Title: Ubiquitin-like-conjugating enzyme ATG3 (ATG3) in Gallus gallus [E1C502]

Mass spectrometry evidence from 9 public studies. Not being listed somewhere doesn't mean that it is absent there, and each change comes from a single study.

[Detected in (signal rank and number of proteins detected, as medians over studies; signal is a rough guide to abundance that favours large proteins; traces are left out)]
midbrain | no. 940 of 5800 (1 study)
skeletal muscle | no. 640 of 1000 (1 study)
brain | no. 1900 of 6300 (1 study)
chondrogenic micromass culture | no. 1900 of 5900 (1 study)
DT40 cells | no. 2000 of 5100 (2 studies, 1900 to 2200)
bursa of Fabricius (Gallus gallus with Reticuloendotheliosis virus) | no. 2400 of 5600 (1 study)
liver | no. 2700 of 5300 (1 study)

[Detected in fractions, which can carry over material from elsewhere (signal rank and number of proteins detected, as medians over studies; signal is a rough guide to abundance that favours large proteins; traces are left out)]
DT40 cells, chromatin | no. 570 of 4200 (1 study)

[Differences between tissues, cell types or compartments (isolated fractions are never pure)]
migrasomes (trypsin) vs cell body, in Gallus gallus embryo cells: 1.4-fold lower (n=2)